Saccharomyces cerevisiae Conserved oligomeric Golgi complex subunit 3 (COG3) [P40094]

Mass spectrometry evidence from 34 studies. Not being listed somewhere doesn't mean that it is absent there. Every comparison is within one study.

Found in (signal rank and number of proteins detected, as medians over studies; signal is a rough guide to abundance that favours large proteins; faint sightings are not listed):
cultured cells	no. 2000 of 3700 (29 studies, middle half 1700 to 2300)

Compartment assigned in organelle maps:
golgi apparatus	yeast cells
Golgi apparatus	yeast cells

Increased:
soluble fraction of Saccharomyces cerevisiae cultures | 37 °C for 30 min then recovery at 25 °C vs 25 °C | 2-fold (n=3)
Saccharomyces cerevisiae anchor-away strain cells | 42 °C for 30 min vs 25 °C, Hsf1-depleted Msn2/4-deleted cells | 2.5-fold (n=3)

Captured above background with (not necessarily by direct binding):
anti-GFP pull-downs from Saccharomyces cerevisiae cells expressing GFP or GFP-Sgt1 | GFP-Sgt1 pull-down vs GFP alone, at 30 °C | 2.3-fold (n=4)
anti-GFP pull-downs from Saccharomyces cerevisiae cells expressing GFP or GFP-Sgt1 | GFP-Sgt1 pull-down vs GFP alone, after heat shock at 42 °C for 30 min | 2.2-fold (n=4)

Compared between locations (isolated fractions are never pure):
Saccharomyces cerevisiae cells expressing Elo3 bait grown in SCD complete medium | Elo3-isolated ER membranes vs whole cell lysate | 2.8-fold higher (n=3)
Saccharomyces cerevisiae cells expressing Rtn1 bait grown in SCD complete medium | Rtn1-isolated ER membranes vs whole cell lysate | 3.1-fold higher (n=3)

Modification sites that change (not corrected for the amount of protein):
S515 phosphorylation (P40094): Saccharomyces cerevisiae cells grown in SD medium | 8 days of starvation vs exponential growth, both untreated | 2.5-fold lower (n=3)
S645 phosphorylation (P40094): Saccharomyces cerevisiae cells grown in SD medium | 8 days of starvation vs exponential growth, both untreated | 4.9-fold higher (n=3)
S645 phosphorylation (P40094): Saccharomyces cerevisiae BY4741 cells | starvation vs exponential growth | 6.4-fold higher (n=2)